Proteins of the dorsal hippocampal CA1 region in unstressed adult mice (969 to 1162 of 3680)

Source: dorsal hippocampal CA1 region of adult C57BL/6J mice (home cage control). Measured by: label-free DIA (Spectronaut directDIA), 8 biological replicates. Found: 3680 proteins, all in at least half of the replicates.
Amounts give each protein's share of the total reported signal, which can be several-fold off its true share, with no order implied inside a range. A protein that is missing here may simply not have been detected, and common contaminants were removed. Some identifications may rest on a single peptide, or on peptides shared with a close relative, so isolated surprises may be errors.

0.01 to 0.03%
Gene	Protein name
Abi1	Abl interactor 1
Acadl	Long-chain specific acyl-CoA dehydrogenase, mitochondrial
Adam22	Disintegrin and metalloproteinase domain-containing protein 22
Adam23	Disintegrin and metalloproteinase domain-containing protein 23
Adgrl1	Adhesion G protein-coupled receptor L1
Adss1	Adenylosuccinate synthetase isozyme 1
Adss2	Adenylosuccinate synthetase isozyme 2
Agk	Acylglycerol kinase, mitochondrial
Agpat1	1-acyl-sn-glycerol-3-phosphate acyltransferase alpha
Aifm1	Apoptosis-inducing factor 1, mitochondrial
Ak4	Adenylate kinase 4, mitochondrial
Aldh1b1	Aldehyde dehydrogenase X, mitochondrial
Aldh9a1	4-trimethylaminobutyraldehyde dehydrogenase
Ank3	Ankyrin-3
Anp32a	Acidic leucine-rich nuclear phosphoprotein 32 family member A
Ap3m2	AP-3 complex subunit mu-2
Appl1	DCC-interacting protein 13-alpha
Arhgef2	Rho guanine nucleotide exchange factor 2
Arl8b	ADP-ribosylation factor-like protein 8B
Atp2b4	Plasma membrane calcium-transporting ATPase 4
Atp5if1	ATPase inhibitor, mitochondrial
Blmh	Bleomycin hydrolase
C1qb	Complement C1q subcomponent subunit B
Cadm1	Cell adhesion molecule 1
Camk1d	Calcium/calmodulin-dependent protein kinase type 1D
Camkk1	Calcium/calmodulin-dependent protein kinase kinase 1
Capns1	Calpain small subunit 1
Caskin1	Caskin-1
Cbr3	Carbonyl reductase [NADPH] 3
Cdc37	Hsp90 co-chaperone Cdc37
Cenpv	Centromere protein V
Cep170	Centrosomal protein of 170 kDa
Cntn2	Contactin-2
Cntnap2	Contactin-associated protein-like 2
Cops2	COP9 signalosome complex subunit 2
Cops3	COP9 signalosome complex subunit 3
Cops4	COP9 signalosome complex subunit 4
Copz1	Coatomer subunit zeta-1
Cul3	Cullin-3
Cyb5r3	NADH-cytochrome b5 reductase 3
Cyfip1	Cytoplasmic FMR1-interacting protein 1
Dctn4	Dynactin subunit 4
Ddx39b	Spliceosome RNA helicase Ddx39b
Dhrs1	Dehydrogenase/reductase SDR family member 1
Dtd1	D-aminoacyl-tRNA deacylase 1
Dync1i1	Cytoplasmic dynein 1 intermediate chain 1
Dynlt3	Dynein light chain Tctex-type 3
Eif3c	Eukaryotic translation initiation factor 3 subunit C
Eif4a2	Eukaryotic initiation factor 4A-II
Eif4b	Eukaryotic translation initiation factor 4B
Eif4h	Eukaryotic translation initiation factor 4H
Epb41l2	Band 4.1-like protein 2
Ephx2	Bifunctional epoxide hydrolase 2
Eprs1	Bifunctional glutamate/proline--tRNA ligase
Erc2	ERC protein 2
Fbxl16	F-box/LRR-repeat protein 16
Fkbp4	Peptidyl-prolyl cis-trans isomerase FKBP4
Gabra1	Gamma-aminobutyric acid receptor subunit alpha-1
Gdpd1	Lysophospholipase D GDPD1
Glrx3	Glutaredoxin-3
Gmpr	GMP reductase 1
Gnb5	Guanine nucleotide-binding protein subunit beta-5
Gng13	Guanine nucleotide-binding protein G(I)/G(S)/G(O) subunit gamma-13
Gng4	Guanine nucleotide-binding protein G(I)/G(S)/G(O) subunit gamma-4
Gpc1	Glypican-1
Grin2b	Glutamate receptor ionotropic, NMDA 2B
Gsn	Gelsolin
Gsr	Glutathione reductase, mitochondrial
H1-5	Histone H1.5
Hepacam	Hepatic and glial cell adhesion molecule
Hint2	Adenosine 5'-monophosphoramidase HINT2
Hmgb1	High mobility group protein B1
Hp1bp3	Heterochromatin protein 1-binding protein 3
Hsd17b8	(3R)-3-hydroxyacyl-CoA dehydrogenase
Hyou1	Hypoxia up-regulated protein 1
Ilf2	Interleukin enhancer-binding factor 2
Ilf3	Interleukin enhancer-binding factor 3
Ipo7	Importin-7
Isoc2a	Isochorismatase domain-containing protein 2A
Isyna1	Inositol-3-phosphate synthase 1
Kcnma1	Calcium-activated potassium channel subunit alpha-1
Kcnq2	Potassium voltage-gated channel subfamily KQT member 2
Kif5c	Kinesin heavy chain isoform 5C
Kras	GTPase KRas
Ksr1	Kinase suppressor of Ras 1
Lmna	Prelamin-A/C
Lmnb2	Lamin-B2
Lrp1	Prolow-density lipoprotein receptor-related protein 1
Lrpprc	Leucine-rich PPR motif-containing protein, mitochondrial
Lrrc57	Leucine-rich repeat-containing protein 57
Lrrc59	Leucine-rich repeat-containing protein 59
M6pr	Cation-dependent mannose-6-phosphate receptor
Macroh2a1	Core histone macro-H2A.1
Mat2b	Methionine adenosyltransferase 2 subunit beta
Mcu	Calcium uniporter protein, mitochondrial
Mob4	MOB-like protein phocein
Mpp2	MAGUK p55 subfamily member 2
Mtch1	Mitochondrial carrier homolog 1
Mtcl3	Microtubule cross-linking factor 3
Mtnd1	NADH-ubiquinone oxidoreductase chain 1
Mtx1	Metaxin-1
Mtx2	Metaxin-2
Myadm	Myeloid-associated differentiation marker
Myh9	Myosin-9
Naxd	ATP-dependent (S)-NAD(P)H-hydrate dehydratase
Ncald	Neurocalcin-delta
Nceh1	Neutral cholesterol ester hydrolase 1
Ndufb6	NADH dehydrogenase [ubiquinone] 1 beta subcomplex subunit 6
Ndufs5	NADH dehydrogenase [ubiquinone] iron-sulfur protein 5
Nono	Non-POU domain-containing octamer-binding protein
Nrxn1	Neurexin-1
Nudc	Nuclear migration protein nudC
Oxsr1	Serine/threonine-protein kinase OSR1
P4hb	Protein disulfide-isomerase
Pa2g4	Proliferation-associated protein 2G4
Pcp4	Calmodulin regulator protein PCP4
Pcyox1	Prenylcysteine oxidase 1
Pdcd6ip	Programmed cell death 6-interacting protein
Pde2a	cGMP-dependent 3',5'-cyclic phosphodiesterase
Pdk3	[Pyruvate dehydrogenase (acetyl-transferring)] kinase isozyme 3, mitochondrial
Pepd	Xaa-Pro dipeptidase
Pitpnm1	Membrane-associated phosphatidylinositol transfer protein 1
Pkp4	Plakophilin-4
Plcl2	Inactive phospholipase C-like protein 2
Plppr4	Phospholipid phosphatase-related protein type 4
Plxna4	Plexin-A4
Ppa2	Inorganic pyrophosphatase 2, mitochondrial
Ppm1h	Protein phosphatase 1H
Prkar2b	cAMP-dependent protein kinase type II-beta regulatory subunit
Prkcsh	Glucosidase 2 subunit beta
Prxl2b	Prostamide/prostaglandin F synthase
Psd3	PH and SEC7 domain-containing protein 3
Psma7	Proteasome subunit alpha type-7
Psmb4	Proteasome subunit beta type-4
Psmb7	Proteasome subunit beta type-7
Psmc5	26S proteasome regulatory subunit 8
Psmc6	26S proteasome regulatory subunit 10B
Psmd1	26S proteasome non-ATPase regulatory subunit 1
Psmd2	26S proteasome non-ATPase regulatory subunit 2
Ptgds	Prostaglandin-H2 D-isomerase
Ptms	Parathymosin
Rab3gap2	Rab3 GTPase-activating protein non-catalytic subunit
Rab8b	Ras-related protein Rab-8B
Rars1	Arginine--tRNA ligase, cytoplasmic
Rdh14	Retinol dehydrogenase 14
Rgs14	Regulator of G-protein signaling 14
Rgs7	Regulator of G-protein signaling 7
Rhog	Rho-related GTP-binding protein RhoG
Rpl15	Large ribosomal subunit protein eL15
Rpl19	Large ribosomal subunit protein eL19
Rpl34	Large ribosomal subunit protein eL34
Rpl36a	Large ribosomal subunit protein eL42
Rpn1	Dolichyl-diphosphooligosaccharide--protein glycosyltransferase subunit 1
Rps10	Small ribosomal subunit protein eS10
Rps12	Small ribosomal subunit protein eS12
Rps17	Small ribosomal subunit protein eS17
Rps20	Small ribosomal subunit protein uS10
Rps26	Small ribosomal subunit protein eS26
Rps28	Small ribosomal subunit protein eS28
Scai	Protein SCAI
Scamp1	Secretory carrier-associated membrane protein 1
Scp2	Sterol carrier protein 2
Sec22b	Vesicle-trafficking protein SEC22b
Sec23a	Protein transport protein Sec23A
Sh3bgrl2	SH3 domain-binding glutamic acid-rich-like protein 2
Sh3bgrl3	SH3 domain-binding glutamic acid-rich-like protein 3
Shisa7	Protein shisa-7
Slc12a2	Solute carrier family 12 member 2
Slc7a5	Large neutral amino acids transporter small subunit 1
Snap47	Synaptosomal-associated protein 47
Snd1	Staphylococcal nuclease domain-containing protein 1
Snrpd2	Small nuclear ribonucleoprotein Sm D2
Src	Proto-oncogene tyrosine-protein kinase Src
Srr	Serine racemase
Srsf2	Serine/arginine-rich splicing factor 2
Strn	Striatin
Stx12	Syntaxin-12
Stxbp5	Syntaxin-binding protein 5
Sub1	Activated RNA polymerase II transcriptional coactivator p15
Synpo	Synaptopodin
Tbcb	Tubulin-folding cofactor B
Tf	Serotransferrin
Them4	Acyl-coenzyme A thioesterase THEM4
Thop1	Thimet oligopeptidase
Tmem11	Transmembrane protein 11, mitochondrial
Tmem33	Transmembrane protein 33
Tomm22	Mitochondrial import receptor subunit TOM22 homolog
Twf2	Twinfilin-2
Unc13a	Protein unc-13 homolog A
Usp9x	Ubiquitin carboxyl-terminal hydrolase 9X
Wasf3	Actin-binding protein WASF3
Wdr13	WD repeat-containing protein 13
Wfs1	Wolframin
Ykt6	Synaptobrevin homolog YKT6